**Ovis aries JEQ12_010493 (Chloride intracellular channel protein) [A0A6P3ENU0]**

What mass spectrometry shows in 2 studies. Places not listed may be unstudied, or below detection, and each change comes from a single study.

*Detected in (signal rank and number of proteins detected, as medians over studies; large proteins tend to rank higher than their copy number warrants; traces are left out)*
lymphatic muscle cells  #99 of 770 (1 study)

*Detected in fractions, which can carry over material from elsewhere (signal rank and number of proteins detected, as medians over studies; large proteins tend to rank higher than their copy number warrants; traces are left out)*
amniotic epithelial cells, culture medium  #330 of 2400 (1 study)
amniotic epithelial cells, microvesicle-depleted culture medium  #320 of 2100 (1 study)